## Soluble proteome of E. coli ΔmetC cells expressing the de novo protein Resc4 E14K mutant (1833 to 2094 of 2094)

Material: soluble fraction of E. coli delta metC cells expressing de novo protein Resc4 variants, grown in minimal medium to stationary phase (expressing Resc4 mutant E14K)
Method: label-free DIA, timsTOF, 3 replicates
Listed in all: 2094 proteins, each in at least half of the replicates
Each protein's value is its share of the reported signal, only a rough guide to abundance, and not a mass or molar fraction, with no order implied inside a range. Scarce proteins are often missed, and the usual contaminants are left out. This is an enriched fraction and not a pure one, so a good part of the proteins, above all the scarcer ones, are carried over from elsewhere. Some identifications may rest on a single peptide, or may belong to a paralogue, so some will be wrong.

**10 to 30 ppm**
gene	description
acpT	4'-phosphopantetheinyl transferase AcpT
adiA	Biodegradative arginine decarboxylase
agaV	N-acetylgalactosamine-specific phosphotransferase enzyme IIB component 2
aroM	Protein AroM
ascG	HTH-type transcriptional regulator AscG
atl	DNA base-flipping protein
atpE	ATP synthase subunit c
cdh	CDP-diacylglycerol pyrophosphatase
csrD	RNase E specificity factor CsrD
cstA	Peptide transporter CstA
cueR	HTH-type transcriptional regulator CueR
dcuR	Transcriptional regulatory protein DcuR
dgcJ	Probable diguanylate cyclase DgcJ
dhaR	PTS-dependent dihydroxyacetone kinase operon regulatory protein
dinI	DNA damage-inducible protein I
dnaT	Replication restart protein DnaT
dpiA	Transcriptional regulatory protein DpiA
dsbD	Thiol:disulfide interchange protein DsbD
fadA	3-ketoacyl-CoA thiolase FadA
fadH	2,4-dienoyl-CoA reductase [(2E)-enoyl-CoA-producing]
fdoG	Formate dehydrogenase-O major subunit
fecB	Fe(3+) dicitrate-binding periplasmic protein FecB
fhuC	Iron(3+)-hydroxamate import ATP-binding protein FhuC
flk	Flagellar regulator flk
folB	Dihydroneopterin aldolase
frdB	Fumarate reductase iron-sulfur subunit
fumB	Fumarate hydratase class I, anaerobic
gcl	Glyoxylate carboligase
glnP	Glutamine transport system permease protein GlnP
glrK	Sensor histidine kinase GlrK
glxK	Glycerate 3-kinase
gntK	Thermoresistant gluconokinase
hisM	Histidine/lysine/arginine/ornithine transport system permease protein HisM
hisP	Histidine/lysine/arginine/ornithine transport ATP-binding protein HisP
holB	DNA polymerase III subunit delta'
hrpB	ATP-dependent RNA helicase HrpB
hsdR	Type I restriction enzyme EcoKI endonuclease subunit
hybD	Hydrogenase 2 maturation protease
hyi	Hydroxypyruvate isomerase
hypF	Carbamoyltransferase HypF
ilvY	HTH-type transcriptional regulator IlvY
kch	Voltage-gated potassium channel Kch
kefF	Glutathione-regulated potassium-efflux system ancillary protein KefF
kefG	Glutathione-regulated potassium-efflux system ancillary protein KefG
lnt	Apolipoprotein N-acyltransferase
loiP	Metalloprotease LoiP
lolB	Outer-membrane lipoprotein LolB
lptG	Lipopolysaccharide export system permease protein LptG
lpxL	Lipid A biosynthesis lauroyltransferase
lysP	Lysine-specific permease LysP
manY	PTS system mannose-specific EIIC component
mcbR	HTH-type transcriptional regulator McbR
mdaB	NADPH:quinone oxidoreductase MdaB
mdtA	Multidrug resistance protein MdtA
menF	Isochorismate synthase MenF
mepA	Penicillin-insensitive murein endopeptidase
mhpR	DNA-binding transcriptional activator MhpR
mngR	Mannosyl-D-glycerate transport/metabolism system repressor MngR
mqsR	mRNA interferase toxin MqsR
mrcA	Penicillin-binding protein 1A
mreC	Cell shape-determining protein MreC
mutM	Formamidopyrimidine-DNA glycosylase
nagE	PTS system N-acetylglucosamine-specific EIICBA component
nanA	N-acetylneuraminate lyase
nanK	N-acetylmannosamine kinase
narG	Respiratory nitrate reductase 1 alpha chain
nei	Endonuclease 8
nhaB	Na(+)/H(+) antiporter NhaB
nudB	Dihydroneopterin triphosphate diphosphatase
paeA	Polyamine export protein
pdeK	Probable cyclic di-GMP phosphodiesterase PdeK
pdeN	Probable cyclic di-GMP phosphodiesterase PdeN
perM	Putative permease PerM
pgrR	HTH-type transcriptional regulator PgrR
phnP	Phosphoribosyl 1,2-cyclic phosphate phosphodiesterase
phoQ	Sensor protein PhoQ
phrB	Deoxyribodipyrimidine photo-lyase
plsC	1-acyl-sn-glycerol-3-phosphate acyltransferase
polB	DNA polymerase II
pqiB	Intermembrane transport protein PqiB
pspD	Phage shock protein D
pspE	Thiosulfate sulfurtransferase PspE
pyrE	Orotate phosphoribosyltransferase
queD	6-carboxy-5,6,7,8-tetrahydropterin synthase
ratA	Ribosome association toxin RatA
rcnR	Transcriptional repressor RcnR
rcsF	Outer membrane lipoprotein RcsF
recB	RecBCD enzyme subunit RecB
recG	ATP-dependent DNA helicase RecG
rseP	Regulator of sigma-E protease RseP
rutR	HTH-type transcriptional regulator RutR
sbcD	Nuclease SbcCD subunit D
selU	tRNA 2-selenouridine synthase
smrA	Probable DNA endonuclease SmrA
tauA	Taurine-binding periplasmic protein
tfaE	Prophage tail fiber assembly protein homolog TfaE
tmcA	tRNA(Met) cytidine acetyltransferase TmcA
treB	PTS system trehalose-specific EIIBC component
tsx	Nucleoside-specific channel-forming protein Tsx
ubiH	2-octaprenyl-6-methoxyphenol hydroxylase
uspC	Universal stress protein C
vsr	DNA mismatch endonuclease Vsr
waaQ	Lipopolysaccharide heptosyltransferase 3
waaU	Putative lipopolysaccharide heptosyltransferase 4
waaY	Lipopolysaccharide core heptose(II) kinase WaaY
wecF	TDP-N-acetylfucosamine:lipid II N-acetylfucosaminyltransferase
xapR	HTH-type transcriptional regulator XapR
ybaQ	Uncharacterized HTH-type transcriptional regulator YbaQ
ybcH	Uncharacterized protein YbcH
ybdG	Mechanosensing system component YbdG
ybhP	Uncharacterized protein YbhP
ybiU	Uncharacterized protein YbiU
ychO	Uncharacterized protein YchO
ycjX	Ras-like GTPase YcjX
ydcH	Uncharacterized protein YdcH
ydcJ	2-oxoadipate dioxygenase/decarboxylase
yddB	Uncharacterized protein YddB
ydjG	NADH-specific methylglyoxal reductase
yeaR	Uncharacterized protein YeaR
yefM	Antitoxin YefM
yegV	Uncharacterized sugar kinase YegV
yejF	Uncharacterized ABC transporter ATP-binding protein YejF
yfeW	Putative D-alanyl-D-alanine carboxypeptidase
yffR	Uncharacterized protein YffR
yfiC	tRNA1(Val) (adenine(37)-N6)-methyltransferase
yfjD	UPF0053 inner membrane protein YfjD
ygfA	5-formyltetrahydrofolate cyclo-ligase
ygfF	Uncharacterized oxidoreductase YgfF
yhaH	Inner membrane protein YhaH
yheU	UPF0270 protein YheU
yjiR	Uncharacterized HTH-type transcriptional regulator YjiR
ynfB	UPF0482 protein YnfB
ynjA	Uncharacterized protein YnjA
yobH	Uncharacterized protein YobH
ypfG	Uncharacterized protein YpfG
ypfJ	Uncharacterized protein YpfJ
yphC	Uncharacterized zinc-type alcohol dehydrogenase-like protein YphC
yqhC	HTH-type transcriptional regulator YqhC
yqiB	Uncharacterized protein YqiB
yraQ	UPF0718 protein YraQ

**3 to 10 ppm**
symbol	protein name
acpS	Holo-[acyl-carrier-protein] synthase
amiB	N-acetylmuramoyl-L-alanine amidase AmiB
artQ	Arginine ABC transporter permease protein ArtQ
ascB	6-phospho-beta-glucosidase AscB
atoC	Regulatory protein AtoC
barA	Signal transduction histidine-protein kinase BarA
betI	HTH-type transcriptional regulator BetI
bioD2	ATP-dependent dethiobiotin synthetase BioD 2
btuD	Vitamin B12 import ATP-binding protein BtuD
btuF	Vitamin B12-binding protein
caiD	Carnitinyl-CoA dehydratase
cbpM	Chaperone modulatory protein CbpM
chbB	PTS system N,N'-diacetylchitobiose-specific EIIB component
chpB	Endoribonuclease toxin ChpB
clsC	Cardiolipin synthase C
dgcZ	Diguanylate cyclase DgcZ
dgoA	2-dehydro-3-deoxy-6-phosphogalactonate aldolase
dgoD	D-galactonate dehydratase
dinJ	Antitoxin DinJ
dnaQ	DNA polymerase III subunit epsilon
elyC	Envelope biogenesis factor ElyC
epmC	Elongation factor P lysine hydroxylase
feaB	Phenylacetaldehyde dehydrogenase
fecR	Ferric citrate uptake sigma factor regulator FecR
frmB	S-formylglutathione hydrolase FrmB
fsaA	Fructose-6-phosphate aldolase 1
ftsL	Cell division protein FtsL
fucU	L-fucose mutarotase
gadC	Glutamate/gamma-aminobutyrate antiporter
galT	Galactose-1-phosphate uridylyltransferase
garK	Glycerate 2-kinase
garL	5-keto-4-deoxy-D-glucarate aldolase
glaH	Glutarate 2-hydroxylase
gluQ	Glutamyl-Q tRNA(Asp) synthetase
hlyE	Hemolysin E, chromosomal
insA9/insA1/insA5/…	Insertion element IS1 9 protein InsA
insL1/insL2/insL3	Putative transposase InsL for insertion sequence element IS186A
kdpD	Sensor protein KdpD
kdsC	3-deoxy-D-manno-octulosonate 8-phosphate phosphatase KdsC
kefC	Glutathione-regulated potassium-efflux system protein KefC
kup	Low affinity potassium transport system protein Kup
lhr	Lhr helicase/uracil glycosylase
lptC	Lipopolysaccharide export system protein LptC
lptE	LPS-assembly lipoprotein LptE
lysR	Transcriptional activator protein LysR
mdlA	Multidrug resistance-like ATP-binding protein MdlA
mdtB	Multidrug resistance protein MdtB
mdtK	Multidrug resistance protein MdtK
menE	2-succinylbenzoate--CoA ligase
mlaE	Intermembrane phospholipid transport system permease protein MlaE
mrdB	Peptidoglycan glycosyltransferase MrdB
mscM	Miniconductance mechanosensitive channel MscM
murR	HTH-type transcriptional regulator MurR
nanS	Probable 9-O-acetyl-N-acetylneuraminic acid deacetylase
narH	Respiratory nitrate reductase 1 beta chain
narX	Nitrate/nitrite sensor protein NarX
nemR	HTH-type transcriptional repressor NemR
nlpE	Lipoprotein NlpE
nlpI	Lipoprotein NlpI
nudL	Uncharacterized Nudix hydrolase NudL
nupC	Nucleoside permease NupC
otnI	2-oxo-tetronate isomerase
prmC	Release factor glutamine methyltransferase
prpD	2-methylcitrate dehydratase
psuG	Pseudouridine-5'-phosphate glycosidase
punR	HTH-type transcriptional regulator PunR
pxpA	5-oxoprolinase subunit A
rclR	RCS-specific HTH-type transcriptional activator RclR
recF	DNA replication and repair protein RecF
rhtC	Threonine efflux protein
rnlB	Antitoxin RnlB
rpoS	RNA polymerase sigma factor RpoS
sapB	Putrescine export system permease protein SapB
secE	Protein translocase subunit SecE
topB	DNA topoisomerase 3
tusD	Sulfurtransferase TusD
waaC	Lipopolysaccharide heptosyltransferase 1
waaO	Lipopolysaccharide glucosyltransferase WaaO
waaP	Lipopolysaccharide core heptose(I) kinase WaaP
waaS	Lipopolysaccharide core biosynthesis protein WaaS
wbbJ	Putative lipopolysaccharide biosynthesis O-acetyl transferase WbbJ
wcaK	Colanic acid biosynthesis protein WcaK
wecA	Undecaprenyl-phosphate alpha-N-acetylglucosaminyl 1-phosphate transferase
xylA	Xylose isomerase
yafQ	mRNA interferase toxin YafQ
yahD	Putative ankyrin repeat protein YahD
ybdR	Uncharacterized zinc-type alcohol dehydrogenase-like protein YbdR
ybjL	Putative transport protein YbjL
yceB	Uncharacterized lipoprotein YceB
ycjF	UPF0283 membrane protein YcjF
ydbH	Probable phospholipid transport protein YdbH
yddH	Uncharacterized protein YddH
ydiF	Acetate CoA-transferase YdiF
yeaH	UPF0229 protein YeaH
yedD	Uncharacterized lipoprotein YedD
yedI	Inner membrane protein YedI
yeiQ	Uncharacterized oxidoreductase YeiQ
yfdH	Prophage bactoprenol glucosyl transferase homolog
yfdX	Protein YfdX
yfeH	Putative symporter YfeH
yffO	Uncharacterized protein YffO
yfgG	Protein YfgG
ygdG	Flap endonuclease Xni
yggT	Uncharacterized protein YggT
yheV	Uncharacterized protein YheV
yhjC	Uncharacterized HTH-type transcriptional regulator YhjC
yiaU	Uncharacterized HTH-type transcriptional regulator YiaU
yicN	Uncharacterized protein YicN
yihL	Uncharacterized HTH-type transcriptional regulator YihL
yjhP	Uncharacterized protein YjhP
ymjA	Uncharacterized protein YmjA
yneJ	Uncharacterized HTH-type transcriptional regulator YneJ
yniB	Uncharacterized protein YniB
ypdF	Aminopeptidase YpdF
yphF	ABC transporter periplasmic-binding protein YphF
yqeA	Carbamate kinase-like protein YqeA
zraR	Transcriptional regulatory protein ZraR

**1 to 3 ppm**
gene name	protein name
marR	Multiple antibiotic resistance protein MarR
xdhB	Putative xanthine dehydrogenase FAD-binding subunit XdhB
ybaP	Uncharacterized protein YbaP
ygcP	Uncharacterized protein YgcP
yjeJ	Uncharacterized protein YjeJ